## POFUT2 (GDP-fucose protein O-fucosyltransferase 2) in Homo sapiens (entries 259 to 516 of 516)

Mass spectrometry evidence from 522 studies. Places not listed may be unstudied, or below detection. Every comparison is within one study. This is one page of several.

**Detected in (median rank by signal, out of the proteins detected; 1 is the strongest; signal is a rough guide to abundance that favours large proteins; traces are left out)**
• osteosarcoma cells; #3600 of 7100 (1 study)
• anterior lens capsule; #3200 of 5500 (1 study)
• 293T cells; #3700 of 7600 (1 study)
• HCT116 cells; #3800 of 7800 (9 studies, middle half 3200 to 4300)
• Calu-3 cells; #3700 of 7400 (2 studies, 3200 to 4300)
• keratinocytes; #3000 of 4900 (1 study)
• renal proximal tubular epithelial cells (Homo sapiens with BK polyomavirus); #3500 of 6400 (1 study)
• pancreatic cancer cells; #3600 of 7000 (2 studies, 2700 to 4600)
• renal proximal tubular epithelial cells; #3500 of 6400 (1 study)
• RKO cells; #3500 of 6500 (2 studies, 3300 to 3700)
• Caco-2 cells (Homo sapiens with Severe acute respiratory syndrome coronavirus 2); #3800 of 7400 (1 study)
• metastatic pancreatic ductal adenocarcinoma tumor; #3700 of 7000 (1 study)
• heart; #2900 of 4200 (1 study)
• DLD-1 cells; #4200 of 9300 (2 studies, 4000 to 4500)
• AC16 cells; #3500 of 6500 (2 studies, 2900 to 4200)
• HCCLM3 cells; #3400 of 5800 (1 study)
• A549 cells; #3800 of 7600 (10 studies, middle half 3500 to 4500)
• GP2d cells; #3600 of 6700 (1 study)
• Calu-3 cells (Homo sapiens with Severe acute respiratory syndrome coronavirus 2); #3800 of 7400 (3 studies, 3400 to 4300)
• testis; #3400 of 5700 (1 study)
• GSC456 glioblastoma stem cells; #3700 of 7000 (1 study)
• THP-1 macrophages; #3300 of 5600 (3 studies, 2000 to 4300)
• medulloblastoma; #3900 of 7700 (2 studies, 3400 to 4400)
• NIH:OVCAR-3 cells; #3100 of 4900 (1 study)
• carotid atherosclerotic plaque; #3000 of 4400 (1 study)
• kidney organoids; #2900 of 4200 (1 study)
• Flp-In 293 cells; #4000 of 7700 (1 study)
• PEO1 cells; #3600 of 6300 (1 study)
• A549-ACE2 cells (Homo sapiens with Severe acute respiratory syndrome coronavirus 2); #3600 of 6300 (1 study)
• HT-29 cells; #4200 of 8300 (4 studies, 3500 to 5000)
• pancreatic stroma; #3300 of 5300 (1 study)
• myocardium; #3500 of 6000 (1 study)
• SK-OV-3 cells; #3200 of 4900 (1 study)
• giant cell tumor of bone cells; #3900 of 7000 (1 study)
• iPSC-derived neurons; #4200 of 8200 (2 studies, 3500 to 4900)
• MCF10A cells; #4200 of 8300 (2 studies, 3600 to 4800)
• Ewing sarcoma xenograft tumors (Homo sapiens with Mus musculus); #3500 of 5600 (1 study)
• H460 cells; #3800 of 6500 (1 study)
• A549-ACE2 cells; #3700 of 6300 (1 study)
• Ishikawa cells; #3900 of 6800 (1 study)
• EA.hy926 cells; #4200 of 7900 (2 studies, 4100 to 4200)
• lymphoma cell lines; #4500 of 9100 (1 study)
• induced pluripotent stem cells; #4200 of 7800 (11 studies, middle half 3000 to 4700)
• Ewing sarcoma cells; #4000 of 7300 (1 study)
• K562 cells; #4200 of 7700 (8 studies, middle half 3900 to 4500)
• THP-1 cells; #3700 of 6000 (1 study)
• liver; #3700 of 6200 (2 studies, 2800 to 4700)
• SUM159PT cells; #3700 of 6000 (4 studies, 3300 to 3800)
• HEK293T cells; #4100 of 7300 (11 studies, middle half 3700 to 4700)
• ovarian clear cell carcinoma cells; #3800 of 6100 (1 study)
• PSN1 cells; #4600 of 8900 (1 study)
• HEK293 Flp-In cells; #4400 of 8400 (1 study)
• thoracic aorta; #4000 of 6800 (1 study)
• AML cells; #4000 of 6600 (1 study)
• HEK293 cells; #4200 of 7300 (20 studies, middle half 3200 to 4800)
• iPSC-derived macrophages; #4600 of 9100 (1 study)
• A375 cells; #4500 of 8600 (2 studies, 4300 to 4800)
• ovarian tumor; #4200 of 7300 (3 studies, 4100 to 4700)
• liver metastasis; #4100 of 7000 (1 study)
• Panc 10.05 cells; #3700 of 5500 (1 study)
• THP-1 macrophages (Homo sapiens with Vaccinia virus); #4200 of 7200 (1 study)
• BLM cells; #4400 of 7700 (1 study)
• pleura; #3700 of 5500 (1 study)
• KYSE-270 cells; #4600 of 8300 (1 study)
• TT cells; #4600 of 8100 (1 study)
• VCaP cells; #4300 of 7100 (1 study)
• glioma stem cells; #4700 of 8500 (2 studies, 3400 to 6000)
• BE(2)-C cells; #4400 of 7400 (1 study)
• HMy2.C1R cells; #4500 of 7700 (1 study)
• MM.1S cells; #4500 of 7600 (2 studies, 4400 to 4600)
• KM12C cells; #4300 of 6800 (1 study)
• pluripotent stem cells; #3900 of 5600 (1 study)
• D283 Med cells; #5100 of 9600 (1 study)
• SET-2 cells; #4000 of 5900 (1 study)
• NCI-H929 cells; #4900 of 8500 (1 study)
• HPAC cells; #4200 of 6100 (1 study)
• SW480 cells; #4800 of 8200 (4 studies, 4100 to 5300)
• prostate cancer cells; #5200 of 9600 (1 study)
• TEX cells; #4400 of 6800 (1 study)
• SW1990 cells; #4500 of 7000 (1 study)
• organotypic epidermis; #4400 of 6700 (1 study)
• exocrine pancreas; #4500 of 6700 (1 study)
• EBC-1 cells; #4600 of 7100 (1 study)
• CD4+ T cells; #4800 of 7700 (1 study)
• NALM-6 cells; #5000 of 8100 (1 study)
• SNU-C5 cells (Homo sapiens with Escherichia coli); #5300 of 9100 (1 study)
• Jurkat cells; #4900 of 7700 (3 studies, 4100 to 5600)
• A549 cells (Homo sapiens with Influenza A virus); #5300 of 8800 (2 studies, 4800 to 5700)
• kidney tubulointerstitium; #4700 of 6800 (1 study)
• MEL202 R625G-DEG cells; #5000 of 7900 (1 study)
• SNU-C5 cells; #5100 of 8000 (1 study)
• gastric cancer cell lines; #4900 of 7500 (1 study)
• prefrontal cortex; #5300 of 8500 (1 study)
• LS180 cells; #6000 of 11000 (1 study)
• MDA-MB-468 cells; #6000 of 11000 (1 study)
• MD55A3 cells; #5100 of 7700 (1 study)
• SK-MEL-147 cells; #5200 of 8000 (1 study)
• iPSC-derived dopaminergic neurons; #5600 of 8800 (1 study)
• JJN-3 cells; #5500 of 8400 (1 study)
• SW620 cells; #5300 of 7900 (1 study)
• leukemic stem/progenitor cells; #5300 of 7800 (1 study)
• Flp-In T-REx 293 cells; #5600 of 8300 (1 study)
• SK-MEL-2 cells; #5600 of 8000 (1 study)
• SW1463 cells; #5800 of 8600 (1 study)
• 1321N1 cells; #6600 of 11000 (1 study)
• T-REx-293 cells; #6100 of 8900 (1 study)
• MAST109 cells; #6100 of 8700 (1 study)

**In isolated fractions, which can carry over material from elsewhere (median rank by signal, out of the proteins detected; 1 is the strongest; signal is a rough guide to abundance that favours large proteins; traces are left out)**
• HEK293T cells, SEC61b-positive ER membrane vesicles; #270 of 1700 (1 study)
• HEK293T cells, REEP5-positive ER membrane vesicles; #410 of 3700 (1 study)
• IMR-90 cells, soluble fraction; #1100 of 7100 (1 study)
• fibroblasts, organelles; #1400 of 6700 (1 study)
• fibroblasts, organelles (Homo sapiens with Murine respirovirus); #1400 of 6700 (1 study)
• retinal pigment epithelium, mitochondria-enriched fraction; #1200 of 4100 (1 study)
• engineered vascular tissue, soluble extract; #1900 of 8100 (1 study)
• foreskin fibroblasts, cytoplasm; #1600 of 5900 (1 study)
• HEK293T cells, microsomes; #1900 of 6400 (1 study)
• engineered vascular tissue, ECM-enriched extract (guanidine); #2100 of 7800 (1 study)
• glioblastoma cells, mitochondria-associated membranes; #2200 of 7500 (1 study)

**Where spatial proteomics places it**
• endoplasmic reticulum; MRC-5 cells, fibroblasts, HFFF2 cells, U2OS cells, HEK293 cells, THP-1 cells, iNeurons

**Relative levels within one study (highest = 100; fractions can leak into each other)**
• soft tissue cancer cell lines 100, thyroid cancer cells 99, central nervous system cancer cell lines 92, kidney cancer cell lines 80, down to haematopoietic and lymphoid cancer cell lines 21
• HCC1569 cells 100, BT-549 cells 63, HCC70 cells 38, HCC1187 cells 37, down to LCC2 cells 26
• BT-20 cells 100, HCC1419 cells 80, HCC1143 cells 71, CAL-51 cells 71, down to SUM149PT cells 49
• MDA-MB-231 cells 100, SUM185PE cells 75, BT-549 cells 63, MDA-MB-453 cells 48, down to HCC1937 cells 36
• hepatic stellate cells 100, liver sinusoidal endothelial cells 38, hepatocytes 31, Kupffer cells 2
• foreskin fibroblasts 100, embryoid bodies 61, induced pluripotent stem cells 47
• foreskin fibroblasts 100, embryoid bodies 76, embryonic stem cells 56
• foreskin fibroblasts 100, embryoid bodies 52, embryonic stem cells 44
• SK-MEL-3 cells 100, RPMI-7951 cells 93, G-361 cells 63, A375 cells 28, down to SH-4 cells 24
• ALL-PO cells 100, NALM-16 cells 76, MHH-CALL-2 cells 69, Kasumi-10 cells 65, down to MOLT-16 cells 33
• SU.86.86 cells 100, TT cells 65, KYSE-270 cells 59, COR-L24 cells 29
• foreskin fibroblasts 100, embryonic stem cells 29, 2102Ep cells 26
• iPSC-derived endothelial cells 100, HUVEC 36, induced pluripotent stem cells 23
• RPE1 cells 100, HCT116 cells 49, HEK293T cells 47, U2OS cells 44
• SNU-182 cells 100, SNU-387 cells 62, Huh7 cells 52, HuH-6 cells 49, down to HuH-1 cells 7
• NCI-H2030 cells 100, NCI-H1975 cells 99, LPS141 cells 82, BLM cells 56, down to Jurkat cells 19
• PANC-1 cells 100, MIA PaCa-2 cells 60, Panc 10.05 cells 43, HPAC cells 35, down to AsPC-1 cells 15
• GAMG cells 100, HepG2 cells 43, HEK293 cells 23, LNCaP cells 19, down to MCF7 cells 3
• SNU-182 cells 100, SNU-387 cells 61, Huh7 cells 53, Huh-6 cells 49, down to PH5CH-LTm cells 7
• GIN31 cells 100, GIN28 cells 47, astrocytes 37, GIN8 cells 29
• GIN31 cells membranes 100, GIN28 cells membranes 46, astrocytes membranes 33, GIN8 cells membranes 27
• MOLM-16 cells 100, NOMO-1 cells 65, K562 cells 40
• fractions of HEK293T cells: REEP5-positive ER membrane vesicles 100, microsomes 19, whole 8
• fractions of HEK293T cells: SEC61b-positive ER membrane vesicles 100, microsomes 23, whole 16
• fractions of MDA-MB-231 cells: motile vesicles 100, large extracellular vesicles 49, blebbisomes 39, small extracellular vesicles 17

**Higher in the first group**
• human 1BR3-hTERT immortalized fibroblasts | 6 Gy irradiation (48 h) vs untreated, in PBRM1 knockout cells | 1.7× (n=2)
• human A673 Ewing sarcoma cells with doxycycline-inducible EWSR1-FLI1 shRNA | doxycycline-induced EWSR1-FLI1 knockdown vs untreated | 1.9× (n=3)
• human bone marrow mesenchymal stem cells (hBMSCs) cultured on porous Ti-6Al-4V scaffolds for 24 h | TNT10 nanotube surface vs untreated titanium scaffold | 1.9× (n=3)
• differentiated epithelial cells of human colon organoids grown in vitro vs stem cells of human colon organoids grown in vitro | differentiated cells vs stem cells | 1.6× (n=3)
• cultured human cells (FamC set) | Torin plus ATR inhibitor vs Torin alone | 1.3× (n=4)
• human neocortex-derived neuroepithelial stem cell cultures | 60 days of differentiation vs undifferentiated stem cells | 1.5× (n=3)
• embryoid bodies differentiated from human H9 embryonic stem cells vs human H9 embryonic stem cells | embryoid body differentiation vs undifferentiated stem cells | 1.3× (n=3)
• human EW-22 Ewing sarcoma cells with doxycycline-inducible EWSR1-FLI1 shRNA | doxycycline-induced EWSR1-FLI1 knockdown vs untreated | 1.9× (n=3)
• human GSC456 glioblastoma stem cells | YRDC knockdown vs control knockdown, both in high threonine medium | 1.4× (n=4)
• human HCC827 lung adenocarcinoma cells | gefitinib-resistant HCC827/GR vs parental HCC827 | 1.8× (n=3)
• human HCT116 cells with auxin-inducible degron-tagged UPF1 | auxin-induced UPF1 depletion (18 h) vs DMSO | 1.5× (n=5)
• human HCT116 cells with auxin-inducible degron-tagged UPF1 | auxin-induced UPF1 depletion (24 h) vs DMSO | 1.6× (n=4)
• human FreeStyle 293-F (HEK293) suspension cells | AAV5 triple transfection (72 h) vs mock transfection | 3.7× (n=3)
• human HEK293 cells | COX6B1 knockout vs wild type | 2.8× (n=3)
• human HEK293 cells | ATP5F1B knockout vs wild type | 2× (n=3)
• human HEK293T cells | chronic heat stress 39 °C for 4 days vs 37 °C, wild type | 2.1× (n=3)
• human HEK293T cells | chronic heat stress 39 °C for 1 day vs 37 °C, Hsp90α knockout | 1.9× (n=3)
• human HEK293T cells | chronic heat stress 39 °C for 4 days vs 37 °C, Hsp90α knockout | 3× (n=3)
• human HEK293T cells | chronic heat stress 39 °C for 1 day vs 37 °C, Hsp90β knockout | 1.7× (n=3)
• human HEK293T cells | chronic heat stress 39 °C for 4 days vs 37 °C, Hsp90β knockout | 2.3× (n=3)
• CD34-positive hematopoietic stem cells from mobilized peripheral blood of healthy donors, expanded in vitro | 14 days on 3D PDMS scaffolds vs day 0 | 2.1× (n=4)
• human Hep3B hepatoma cells with endogenous PNPLA3 (HiBiT-tagged) | PNPLA3-I148M vs wild-type PNPLA3, both treated with oleic acid for 16 h | 1.3× (n=8)
• human hTERT RPE-1 retinal pigment epithelial cells | ionizing radiation-induced senescence vs proliferating cells | 3.3× (n=4)
• NP-40-insoluble fraction of human IMR90 lung fibroblasts | replicative senescent vs proliferative | 2.2× (n=4)
• NP-40-insoluble fraction of human IMR90 lung fibroblasts | replicative senescent vs proliferative, both ATP-supplemented | 1.8× (n=4)
• induced hepatocytes differentiated from human iPSCs in culture vs human induced pluripotent stem cells | induced hepatocytes vs iPSCs, both control | 2.2× (n=5)
• human hiPSC-derived Ngn2-induced neurons vs human hiPSCs | Ngn2-induced neurons (18 days) vs hiPSCs | 2.4× (n=2)
• human H9 embryonic stem cell-derived induced neurons at day 20 of differentiation | ATG12 knockout vs wild type | 1.4× (n=4)
• human iPSC-derived cardiomyocytes | day 60 vs day 5 of maturation, wild type | 4× (n=3)
• human iPSC-derived endothelial cells vs human induced pluripotent stem cells | iPSC-derived endothelial cells (day 21) vs undifferentiated iPSCs | 4.5× (n=3)
• human induced pluripotent stem cells differentiated into keratinocytes in culture | day 17 of differentiation vs day 0 | 1.7× (n=5)
• human Ff-I01 iPSCs differentiated into hepatocyte-like cells in 2D culture | day 7 of differentiation vs day 0 iPSCs | 1.7× (n=3)
• human Ff-I01 iPSCs differentiated into hepatocyte-like cells in 2D culture | day 9 of differentiation vs day 0 iPSCs | 1.9× (n=3)
• human Ff-I01 iPSCs differentiated into hepatocyte-like cells in 2D culture | day 11 of differentiation vs day 0 iPSCs | 2.5× (n=3)
• human Ff-I01 iPSCs differentiated into hepatocyte-like cells in 2D culture | day 13 of differentiation vs day 0 iPSCs | 3.8× (n=3)
• lysosomes isolated by Lyso-IP from human K562 CRISPRi cells (total lysosomal extract) | ATP6V1E1 knockdown vs non-targeting control | 1.3× (n=3)
• human K562 cells stably transduced with a lentiviral vector | LIN28A overexpression vs empty vector | 1.6× (n=3)
• iPSC-derived kidney organoids at day 25 of differentiation | hypoxia (1% O2, 48 h) then 5-day normoxic recovery vs normoxia at day 25 | 1.9× (n=4)
• human LNCaP cells | compound T (48 h) vs DMSO | 1.5× (n=3)
• human MCF10A cells | TGF-β1 (10 days) vs untreated | 2.4× (n=2)
• human MCF-7 breast cancer cells FACS-sorted from 3D spheroids | co-culture with neural progenitor cells vs spheroids alone | 1.5× (n=4)
• human MCF7 breast cancer cells | tamoxifen-resistant (TAMR) vs parental, both serum-starved and unstimulated | 2.1× (n=3)
• human MCF7 breast cancer cells | long-term estrogen deprivation vs parental regular medium | 1.9× (n=3)
• human MDA-MB-231 breast cancer cells | palbociclib (7 days) vs DMSO, in serum-containing medium | 3.8× (n=2)
• human MDA-MB-231 breast cancer cells | palbociclib (7 days) vs DMSO, serum-free medium for the last 24 h | 3.8× (n=3)
• human MHH-ES-1 Ewing sarcoma cells with doxycycline-inducible EWSR1-FLI1 shRNA | doxycycline-induced EWSR1-FLI1 knockdown vs untreated | 1.8× (n=3)
• human MM.1S multiple myeloma cells | E14 (1 µM, 18 h) vs DMSO | 1.6× (n=4)
• human PANC-1 pancreatic cancer cells | RMC-7977 (168 h) vs DMSO | 1.7× (n=3)
• human pancreatic ductal adenocarcinoma cells | JWJ-01-306 (5 days) vs DMSO | 1.5× (n=3)
• human PaTu-8902 pancreatic cancer cells | 5 uM brequinar (7 days) vs DMSO | 1.4× (n=3)
• human PC3 prostate cancer cells vs human RWPE-1 benign prostate epithelial cells | PC3 prostate cancer cells vs benign RWPE-1 cells, both in MEM | 3.2× (n=3)
• human RD-ES Ewing sarcoma cells with doxycycline-inducible EWSR1-FLI1 shRNA | doxycycline-induced EWSR1-FLI1 knockdown vs untreated | 2.2× (n=3)
• human ReNcell neural stem cells differentiated into neurons | day 3 vs day 0 of neuronal induction, 2D culture | 1.8× (n=2)
• human ReNcell neural stem cells differentiated into neurons | day 8 vs day 0 of neuronal induction, 2D culture | 2.1× (n=2)
• human ReNcell neural stem cells differentiated into neurons | day 18 vs day 0 of neuronal induction, 2D culture | 1.7× (n=2)
• human ReNcell neural stem cells differentiated into neurons | day 3 vs day 0 of neuronal induction, 3D culture | 1.4× (n=2); this study has 2 more such comparisons
• human RPE1 cells arrested in G1 with palbociclib | palbociclib 6 days vs 2 days | 1.9× (n=3)
• human SH-SY5Y neuroblastoma cells | retinoic acid (7 days) vs vehicle | quantified only in RA 7 d (n=3)
• human SH-SY5Y neuroblastoma cells | retinoic acid in 10% FBS for 6 days vs undifferentiated | 2.6× (n=3)
• human SH-SY5Y neuroblastoma cells | retinoic acid then retinoic acid plus TPA in 10% FBS for 6 days vs undifferentiated | 2.5× (n=3)
• human SH-SY5Y neuroblastoma cells | retinoic acid in 3% FBS for 6 days vs undifferentiated | 1.8× (n=3)
• human SH-SY5Y neuroblastoma cells | retinoic acid then retinoic acid plus TPA in 3% FBS for 6 days vs undifferentiated | 2.2× (n=3)
• human SH-SY5Y neuroblastoma cells | differentiation for 10 days vs undifferentiated, wild type | 2.3× (n=3)
• human pluripotent stem cells differentiating into cerebral organoids | 4 days vs 0 min of differentiation | 1.6× (n=4)
• human pluripotent stem cells differentiating into cerebral organoids | 8 days vs 0 min of differentiation | 1.5× (n=4)
• human SW1222 colorectal cancer cells | hypoxia vs normoxia, both at pH 6.4 | 3.6× (n=3)
• human SW1222 colorectal cancer cells | acidic pH 6.4 vs pH 7.4, both in hypoxia | 3.6× (n=3)
• PMA-differentiated human THP-1 macrophages vs human THP-1 cells | PMA-differentiated M0 macrophages vs undifferentiated THP-1 monocytes | 2.6× (n=3)
• human naive pluripotent stem cells differentiated in 2D culture toward trophectoderm | 2% DMSO vs N2B27 medium without DMSO | 1.6×
• human U251 glioblastoma cells under continuous temozolomide treatment | temozolomide for 10 days vs untreated | 1.6× (n=5)
• human WI-38 fibroblast cells | aging vs control | 2×

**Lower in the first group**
• human ASC/TERT1 adipose-derived mesenchymal stem cells carrying a control shRNA vector | osteogenic induction for 14 days vs growth medium (day 0), control shRNA cells | 1.6× (n=3)
• primary human brain astrocytes cultured from healthy cortical tissue | SARS-CoV-2 infection vs mock | 1.3× (n=3)
• cultured human cells (FamC set) | Torin vs DMSO | 1.4× (n=4)
• microdissected parenchymal regions of pancreas from pancreatic ductal adenocarcinoma patients | neoplastic parenchyma vs histologically healthy acinar parenchyma | 28× (n=9)
• human HFFF-TERT telomerase-immortalised foreskin fibroblasts | MVA infection with cytosine arabinoside (18 h) vs mock-infected | 1.5× (n=2)
• human HT-1080 cells | NCGC-6782 (1 µM, 24 h) vs DMSO | 1.8× (n=4)
• human HT-1080 cells | PSTK knockout vs wild type | 1.5× (n=5)
• human HT-1080 cells | PSTK knockout vs wild type, both treated with BSO | 1.6× (n=5)
• human Huh7.5 hepatoma cells transduced with lentivirus | Zika virus infection vs mock, in empty-vector control cells | 2.4× (n=4)
• human Huh7.5 hepatoma cells transduced with lentivirus | dengue virus 2 infection vs mock, in empty-vector control cells | 2.6× (n=5)
• human induced pluripotent stem cells 201B7 vs human dermal fibroblasts HDF1388 in culture | iPSC 201B7 vs parental dermal fibroblasts | 4.4× (n=3)
• human induced pluripotent stem cells differentiated into keratinocytes in culture | passage 0 vs day 17 of differentiation | 1.5× (n=5)
• human KOLF2.1J iPSCs differentiated into neurons in culture | day 7 of neuronal differentiation vs undifferentiated iPSCs | 1.7× (n=5)
• human KOLF2.1J iPSCs differentiated into neurons in culture | day 10 of neuronal differentiation vs undifferentiated iPSCs | 2.1× (n=5)
• human KOLF2.1J iPSCs differentiated into neurons in culture | day 14 of neuronal differentiation vs undifferentiated iPSCs | 2.6× (n=5)
• human KOLF2.1J iPSCs differentiated into neurons in culture | day 21 of neuronal differentiation vs undifferentiated iPSCs | 2.3× (n=5)
• human KOLF2.1J iPSCs differentiated into neurons in culture | day 28 of neuronal differentiation vs undifferentiated iPSCs | 3× (n=5)
• human Ff-I01 iPSCs differentiated into hepatocyte-like cells in 2D culture | day 21 of differentiation vs day 0 iPSCs | 1.5× (n=3)
• human PC-3 prostate cancer cells | long-term zinc treatment vs untreated | 2.4× (n=3)
• human RPE1 cells arrested in G1 with palbociclib | enlarged cells vs contact-inhibited cells, both in palbociclib for 6 days | 1.5× (n=3)
• human U251 glioblastoma cells | 10 µM L41 (72 h) vs untreated | 1.7× (n=3)

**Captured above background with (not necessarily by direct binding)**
• streptavidin pull-downs of biotinylated proteins from human HEK293T cells transiently expressing APEX2 fusion proteins | GPER1-APEX2 proximity labelling vs APEX2-NES control | quantified only in GPER1-APEX2 (n=3)
• streptavidin pull-downs of biotinylated proteins from human HEK293T cells transiently expressing APEX2 fusion proteins | GPER1-APEX2 with estradiol vs APEX2-NES control | quantified only in GPER1-APEX2 + E2 (n=3)

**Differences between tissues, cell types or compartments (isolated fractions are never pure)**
• Homo sapiens | embryonal carcinoma cells vs foreskin fibroblasts | 3.1× lower (n=3)
• Homo sapiens | blood outgrowth endothelial cells vs umbilical vein endothelial cells, both untreated | 2.5× higher (n=3)
• Homo sapiens culture medium | CAF secretome vs colorectal cancer cell secretome | 1.8× higher (n=9)
• Homo sapiens | cancer-associated fibroblasts vs cancer cell lines | 3.2× higher (n=3)
• Homo sapiens CD4+ T cells | membrane/organelle fraction vs cytosol, resting cells | 2.1× higher (n=3)
• cortical brain tissue of healthy adult humans | isolated cerebral vessels vs bulk cortical tissue | 2.3× higher (n=4)
• Homo sapiens | embryonic stem cells vs foreskin fibroblasts | 3.3× lower (n=3)
• Homo sapiens | fibroblasts vs iPSCs | 2.2× higher (n=3)
• Homo sapiens | foreskin fibroblasts vs H9 embryonic stem cells | 1.8× higher (n=3)
• Homo sapiens | foreskin fibroblasts vs HS980 embryonic stem cells | 2.3× higher (n=3)
• Homo sapiens HEK293F cells | nuclear fraction vs cytoplasmic fraction | quantified only in cytoplasm input (n=4)
• human HEK293T cells expressing cleavable epitope-tagged REEP5 | microsomes vs cell lysate | 2.1× higher (n=3)
• Homo sapiens | hepatic stellate cells vs hepatocytes | 3.3× higher (n=3)
• Homo sapiens | HepG2 cells vs PH5CH hepatocytes | 1.9× higher (n=3)
• Homo sapiens | HT-29 cells vs iPSCs | 1.5× lower (n=3)
• Homo sapiens | KURAMOCHI vs OVSAHO cells | 3.6× higher (n=6)
• Homo sapiens | KURAMOCHI vs NIHOVCAR3 cells | 1.6× higher (n=6)
• Homo sapiens | KURAMOCHI vs CAOV3 cells | 2.7× higher (n=6)
• extracellular vesicles from human MDA-MB-231 breast cancer cells | MoVes vs small EVs | 6× higher (n=3)
• Homo sapiens | RKO cells vs iPSCs | 1.4× lower (n=3)